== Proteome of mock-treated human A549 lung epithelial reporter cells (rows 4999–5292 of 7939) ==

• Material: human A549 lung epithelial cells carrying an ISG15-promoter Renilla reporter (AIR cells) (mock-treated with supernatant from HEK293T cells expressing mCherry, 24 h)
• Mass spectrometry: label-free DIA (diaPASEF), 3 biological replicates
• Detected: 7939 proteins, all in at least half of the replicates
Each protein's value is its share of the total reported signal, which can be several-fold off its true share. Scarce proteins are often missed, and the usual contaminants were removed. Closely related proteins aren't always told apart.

• CETN3: 38 ppm
• EXOC6: 38 ppm
• PRICKLE3: 38 ppm
• TMF1: 38 ppm
• FAM118B: 38 ppm
• SLC27A1: 38 ppm
• FBXL6: 38 ppm
• PGM5: 38 ppm
• SNRNP35: 38 ppm
• APEX2: 38 ppm
• ARHGAP29: 38 ppm
• ARHGEF10: 38 ppm
• MBD2: 38 ppm
• PTCD2: 38 ppm
• METTL17: 38 ppm
• LAMB2: 38 ppm
• POLR3D: 38 ppm
• PNISR: 38 ppm
• THNSL1: 38 ppm
• DGCR8: 38 ppm
• TACC3: 38 ppm
• CNOT4: 38 ppm
• CHM: 38 ppm
• PBX1: 38 ppm
• GFOD2: 38 ppm
• EXT1: 38 ppm
• RPP21: 38 ppm
• TTC3: 38 ppm
• BFAR: 38 ppm
• UBE2F: 38 ppm
• PURB: 38 ppm
• HSCB: 38 ppm
• MORC2: 38 ppm
• PPP1R8: 38 ppm
• FBXO17: 38 ppm
• COQ7: 38 ppm
• LRP8: 38 ppm
• PPWD1: 38 ppm
• POLA2: 38 ppm
• MFHAS1: 38 ppm
• KANSL2: 38 ppm
• PDK3: 38 ppm
• ZC2HC1A: 38 ppm
• GCC2: 38 ppm
• CPNE8: 38 ppm
• NAA16: 38 ppm
• APBB1: 38 ppm
• WDR4: 38 ppm
• CCDC86: 38 ppm
• KAT14: 38 ppm
• MARCKSL1: 38 ppm
• EMG1: 38 ppm
• DUSP23: 38 ppm
• ACY1: 38 ppm
• ZFAND3: 38 ppm
• ZFY: 38 ppm
• CHPF2: 38 ppm
• AFG2B: 38 ppm
• FYCO1: 38 ppm
• SKA3: 38 ppm
• RUFY2: 38 ppm
• LETMD1: 38 ppm
• PLD1: 38 ppm
• XRN1: 38 ppm
• KCMF1: 38 ppm
• EFNB1: 38 ppm
• MID1IP1: 38 ppm
• ANKS3: 38 ppm
• PPP4R3B: 38 ppm
• MAPK8: 38 ppm
• TSPAN9: 38 ppm
• MDN1: 38 ppm
• CEP63: 38 ppm
• AMOTL1: 38 ppm
• NBEA: 38 ppm
• MTHFR: 38 ppm
• PTPRK: 38 ppm
• MTMR10: 38 ppm
• HAUS5: 38 ppm
• MTCL2: 37 ppm
• FAM120B: 37 ppm
• FUT11: 37 ppm
• UBR2: 37 ppm
• CARD6: 37 ppm
• ZBED1: 37 ppm
• PSMF1: 37 ppm
• BEND7: 37 ppm
• PJA2: 37 ppm
• BORCS6: 37 ppm
• CALCOCO2: 37 ppm
• CELSR1: 37 ppm
• TTF2: 37 ppm
• HEATR5B: 37 ppm
• CARD19: 37 ppm
• PTPRM: 37 ppm
• GJA1: 37 ppm
• ROGDI: 37 ppm
• CBX6: 37 ppm
• VPS13A: 37 ppm
• UBP1: 37 ppm
• Y-FGCZCont00367: 37 ppm
• SLC35C2: 37 ppm
• KATNBL1: 37 ppm
• SMYD4: 37 ppm
• ZGPAT: 37 ppm
• MRPS35: 37 ppm
• GPX1: 37 ppm
• MRPL21: 37 ppm
• SREBF2: 37 ppm
• P3H3: 37 ppm
• GRN: 37 ppm
• SERINC3: 37 ppm
• CLN5: 37 ppm
• INPP5A: 37 ppm
• ZNRF2: 37 ppm
• FBXL12: 37 ppm
• CYB5R4: 37 ppm
• CROT: 37 ppm
• RMDN2: 37 ppm
• GATB: 37 ppm
• GIGYF1: 37 ppm
• EEIG2: 37 ppm
• ALG9: 37 ppm
• RPAP1: 37 ppm
• WDFY1: 37 ppm
• SMG1: 37 ppm
• LMF1: 37 ppm
• KTI12: 37 ppm
• SDAD1: 37 ppm
• RALGAPB: 37 ppm
• MAP2K5: 37 ppm
• NEBL: 37 ppm
• APP: 37 ppm
• PTPN3: 37 ppm
• PPOX: 37 ppm
• GOLGA1: 37 ppm
• TEDC1: 37 ppm
• CASP9: 37 ppm
• MYO9B: 37 ppm
• PI4KA: 37 ppm
• EPCAM: 37 ppm
• CHD1: 37 ppm
• CNTNAP1: 37 ppm
• HERC1: 37 ppm
• INO80B: 37 ppm
• CCDC174: 37 ppm
• NT5C: 37 ppm
• COQ4: 37 ppm
• FKBP11: 37 ppm
• MGAM: 37 ppm
• CSNK1G1: 37 ppm
• PPP1R21: 37 ppm
• BIRC2: 37 ppm
• ERH: 37 ppm
• VIPAS39: 37 ppm
• THADA: 37 ppm
• CENPO: 37 ppm
• CEP170: 37 ppm
• NSMCE2: 37 ppm
• CASP2: 37 ppm
• DIS3L: 37 ppm
• VIL1: 37 ppm
• TLN2: 37 ppm
• TRIP11: 37 ppm
• LGR4: 37 ppm
• MAP4K3: 37 ppm
• MEPCE: 37 ppm
• TOR1AIP2: 37 ppm
• SDR39U1: 37 ppm
• HJURP: 37 ppm
• IFRD2: 37 ppm
• ARHGAP12: 37 ppm
• CLK4: 37 ppm
• SPINDOC: 37 ppm
• ATE1: 37 ppm
• VPS28: 37 ppm
• AKAP9: 37 ppm
• PARL: 37 ppm
• FNBP1L: 37 ppm
• SLC25A51: 37 ppm
• VRK2: 37 ppm
• RHOT1: 36 ppm
• RPS6KA5: 36 ppm
• MFN1: 36 ppm
• APOBEC3B: 36 ppm
• DCTPP1: 36 ppm
• TERF1: 36 ppm
• PRPF40B: 36 ppm
• PTBP2: 36 ppm
• SLC35B2: 36 ppm
• BCAP29: 36 ppm
• ZFAND6: 36 ppm
• MYRF: 36 ppm
• TMEM41B: 36 ppm
• NOSTRIN: 36 ppm
• TBL1X: 36 ppm
• PLEKHF2: 36 ppm
• RNGTT: 36 ppm
• C17orf75: 36 ppm
• ACAP2: 36 ppm
• CDK7: 36 ppm
• PARD3B: 36 ppm
• ORC6: 36 ppm
• CMIP: 36 ppm
• CEP76: 36 ppm
• PLA2G15: 36 ppm
• CEP350: 36 ppm
• TOP3A: 36 ppm
• OSGEPL1: 36 ppm
• NCAPD3: 36 ppm
• TRAF7: 36 ppm
• ZNF593: 36 ppm
• YJU2: 36 ppm
• MRC2: 36 ppm
• CAPN7: 36 ppm
• HTT: 36 ppm
• ABRAXAS2: 36 ppm
• UBR3: 36 ppm
• RCOR3: 36 ppm
• NRBF2: 36 ppm
• TTPAL: 36 ppm
• VTA1: 36 ppm
• VPS39: 36 ppm
• HCCS: 36 ppm
• PPIP5K2: 36 ppm
• TGFBR2: 36 ppm
• REPS2: 36 ppm, detected in 2 of 3
• AP1G2: 36 ppm
• KMT2B: 36 ppm
• DUS3L: 36 ppm
• ZFYVE16: 36 ppm
• POMT1: 36 ppm
• OAS3: 36 ppm
• FOSL2: 36 ppm
• CHD2: 36 ppm
• PXK: 36 ppm
• NBEAL2: 36 ppm
• VEZT: 36 ppm
• UCK1: 36 ppm
• KIF20B: 36 ppm
• JAK1: 36 ppm
• MTFMT: 36 ppm
• QPCT: 36 ppm
• TAP2: 36 ppm
• PLEKHO2: 36 ppm
• RBM45: 36 ppm
• DAG1: 36 ppm
• CIB1: 36 ppm
• NR2F2: 36 ppm
• APOBEC3F: 36 ppm
• BRD8: 36 ppm
• CDCA5: 36 ppm
• HGSNAT: 36 ppm
• PPP1R12B: 36 ppm
• FRYL: 36 ppm
• BABAM1: 36 ppm
• CTSF: 36 ppm
• CARMIL1: 36 ppm
• RUFY3: 36 ppm
• VPS41: 36 ppm
• PHC3: 36 ppm
• PDZD8: 36 ppm
• MED13L: 36 ppm
• CADM4: 36 ppm
• HYKK: 36 ppm
• UBE2S: 36 ppm
• ORC1: 36 ppm
• NFKB2: 36 ppm
• MITD1: 36 ppm
• ZZEF1: 36 ppm
• LRRC8A: 36 ppm
• TAOK3: 36 ppm
• CHTF18: 36 ppm
• ARNT: 36 ppm
• IL10RB: 36 ppm
• AGMAT: 36 ppm
• TJAP1: 36 ppm
• TAF12: 36 ppm
• TTF1: 36 ppm
• CDK19: 36 ppm
• FMNL1: 36 ppm
• STX1A: 36 ppm
• D2HGDH: 36 ppm
• CEP170B: 36 ppm
• RNF181: 36 ppm
• UBAC1: 36 ppm
• Y-FGCZCont00373: 36 ppm
• LIMA1: 36 ppm
• NAA80: 36 ppm
• URB1: 36 ppm
• MT-ND1: 36 ppm
• CEP290: 36 ppm
• SPDL1: 35 ppm
• SNX11: 35 ppm